Title: SCO0563 WGR domain-containing protein, Streptomyces coelicolor

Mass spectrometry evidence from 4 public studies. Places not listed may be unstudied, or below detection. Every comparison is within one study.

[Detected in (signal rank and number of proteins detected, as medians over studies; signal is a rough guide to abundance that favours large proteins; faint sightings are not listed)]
* cultured cells — #540 of 1800 (3 studies, 320 to 680)

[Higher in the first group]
* strain 2H1A vs wild type, in Streptomyces coelicolor colonies grown on SFM agar: 2.5-fold (n=3)
* atrA overexpression vs empty vector, both in scbA deletion strain, 27 h, in Streptomyces coelicolor A3(2) scbA deletion strains grown on solid 79NG medium: 14-fold (n=3)